Dmel\CG16898, FI06026p in Drosophila melanogaster

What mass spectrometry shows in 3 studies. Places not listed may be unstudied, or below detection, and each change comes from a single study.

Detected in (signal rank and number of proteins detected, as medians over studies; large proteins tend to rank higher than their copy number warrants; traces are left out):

  testis: no. 1200 of 5700 (1 study)
  prepupa: no. 3100 of 6900 (1 study)
  larva: no. 3300 of 5100 (2 studies, 3300 to 3400)

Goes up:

  Lsp2 RNAi vs lacZ RNAi control — adult female Drosophila melanogaster at day 4 — 23× (n=6)
  Lsp2 knockdown vs control — Drosophila melanogaster prepupae — 2× (n=6)

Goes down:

  POLγ exonuclease-deficient mtDNA mutator vs tamas wild-type control — fat body of third instar Drosophila melanogaster larvae — 2.5× (n=4)